B14D6.460 – Replication factor C subunit 5 in Neurospora crassa

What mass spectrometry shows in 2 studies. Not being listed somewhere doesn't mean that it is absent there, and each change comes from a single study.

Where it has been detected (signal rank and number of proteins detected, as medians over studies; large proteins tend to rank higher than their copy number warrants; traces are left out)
- conidia; no. 2000 of 3600 (1 study)
- cultured cells; no. 2000 of 3600 (1 study)
- mycelium; no. 2400 of 3600 (1 study)